# Plasmodium falciparum PF3D7_0202500, Early transcribed membrane protein 2

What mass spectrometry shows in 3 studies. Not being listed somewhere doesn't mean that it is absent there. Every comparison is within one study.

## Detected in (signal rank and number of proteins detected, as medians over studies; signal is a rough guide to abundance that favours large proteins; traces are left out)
asexual blood stage (Plasmodium falciparum with Homo sapiens): #230 of 5900 (1 study)
cultured cells: #230 of 4100 (1 study)
gametocytes: #270 of 4300 (1 study)
stage V gametocytes: #1000 of 2300 (1 study)

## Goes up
DPL deletion vs wild type, day 6, in Plasmodium falciparum IGP2 gametocytes in cultured human red blood cells: 2× (n=4)
DPL deletion vs wild type, day 9, in Plasmodium falciparum IGP2 gametocytes in cultured human red blood cells: 2.6× (n=4)
DPL deletion vs wild type, day 12, in Plasmodium falciparum IGP2 gametocytes in cultured human red blood cells: 2.1× (n=4)